Title: Francisella tularensis NADH-quinone oxidoreductase subunit I (nuoI)

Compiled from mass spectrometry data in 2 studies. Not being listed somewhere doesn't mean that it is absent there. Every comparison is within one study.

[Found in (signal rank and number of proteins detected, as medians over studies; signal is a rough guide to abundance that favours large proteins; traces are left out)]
cultured cells; #540 of 1300 (1 study)

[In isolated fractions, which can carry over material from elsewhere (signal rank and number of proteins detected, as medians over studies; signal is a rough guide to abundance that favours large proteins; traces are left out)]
cultured cells, membranes; #220 of 1100 (1 study)

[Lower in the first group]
membrane-enriched fraction of Francisella tularensis subsp. novicida U112 cultures; lpxD1 null mutant vs wild type, both at 21 °C: 1.9-fold (n=3)